## Haloferax volcanii HVO_0817, amine oxidase domain protein

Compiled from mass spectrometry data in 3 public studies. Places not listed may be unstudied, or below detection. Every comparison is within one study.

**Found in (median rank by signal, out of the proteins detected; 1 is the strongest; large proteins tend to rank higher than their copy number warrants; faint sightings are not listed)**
* cultured cells	rank 250 of 2100 (2 studies, 200 to 300)

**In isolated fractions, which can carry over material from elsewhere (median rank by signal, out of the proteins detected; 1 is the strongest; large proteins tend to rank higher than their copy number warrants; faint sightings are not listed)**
* cultured cells, membranes	rank 220 of 2200 (1 study)
* cultured cells, soluble fraction	rank 360 of 2200 (1 study)